CLC1 (Clathrin light chain) in Saccharomyces cerevisiae [P17891]

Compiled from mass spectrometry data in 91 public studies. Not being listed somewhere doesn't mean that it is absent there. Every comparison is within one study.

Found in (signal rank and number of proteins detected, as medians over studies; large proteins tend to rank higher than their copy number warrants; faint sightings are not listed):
colonies; no. 260 of 2500 (1 study)
cultured cells; no. 620 of 3000 (83 studies, middle half 450 to 780)
meiotic cells; no. 690 of 2600 (1 study)

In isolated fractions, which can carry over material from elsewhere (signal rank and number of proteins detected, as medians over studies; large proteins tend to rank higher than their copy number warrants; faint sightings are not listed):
cultured cells, size-exclusion fraction 6 (high molecular weight); no. 160 of 580 (1 study)
cultured cells, cytosol; no. 400 of 2600 (1 study)
cultured cells, soluble fraction; no. 520 of 2700 (2 studies, 480 to 550)
cultured cells, vacuoles; no. 580 of 2000 (1 study)
cultured cells, 1,000 g pellet; no. 910 of 3900 (1 study)
cultured cells, nucleus; no. 850 of 3300 (1 study)
cultured cells, 3,000 g pellet; no. 1100 of 3900 (1 study)
cultured cells, mitochondria; no. 1200 of 4100 (1 study)

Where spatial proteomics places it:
golgi apparatus (UniProt gives cytoplasmic vesicle membrane and membrane); yeast cells
Golgi apparatus (UniProt gives cytoplasmic vesicle membrane and membrane); yeast cells

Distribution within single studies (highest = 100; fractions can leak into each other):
fractions of cultured cells: whole 100, crude membranes 17, carbonate-washed membranes 5, ER membranes, Rtn1 immunoisolation 3
fractions of cultured cells: cytosol 100, 1,000 g pellet 46, 3,000 g pellet 38, 6,000 g pellet 26, down to 78,000 g pellet 4

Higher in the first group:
NatB catalytic subunit (naa20) knockout vs wild type, both in synthetic complete medium at 30 °C, in BY4741 yeast cells: 1.8× (n=4)
heat stress 37 °C for 30 min vs 25 °C, both with bortezomib, in Saccharomyces cerevisiae cells in culture, treated with bortezomib: 1.5× (n=3)
desiccated and rehydrated soluble fraction vs total lysate, in clarified lysate of Saccharomyces cerevisiae BY4742 cells from log-phase culture: 1.7× (n=3)
prior heat shock vs no heat shock, 1 h glucose starvation, in haploid Saccharomyces cerevisiae cells grown in SCD medium: 2.1× (n=4)

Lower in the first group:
Hsf1 depletion with Msn2/Msn4 deletion vs control strain, at 37 °C for 30 min, in Saccharomyces cerevisiae anchor-away strain cells: 2× (n=3)
oleate vs glucose as carbon source, in whole cells of Saccharomyces cerevisiae strain BY4741: 1.6× (n=4)

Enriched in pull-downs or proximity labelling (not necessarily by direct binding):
eGFP-Atg8 pull-down (wild-type Ede1) vs untagged control, in anti-GFP pull-downs from rapamycin-treated Saccharomyces cerevisiae cells: 36× (n=4)
eGFP-Atg8 pull-down vs untagged control, in anti-GFP pull-downs from rapamycin-treated Saccharomyces cerevisiae cells: 23× (n=4)

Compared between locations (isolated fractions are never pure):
Elo3-isolated ER membranes vs whole cell lysate, in Saccharomyces cerevisiae cells expressing Elo3 bait grown in SCD complete medium: 11× lower (n=3)
Rtn1-isolated ER membranes vs whole cell lysate, in Saccharomyces cerevisiae cells expressing Rtn1 bait grown in SCD complete medium: 6.2× lower (n=3)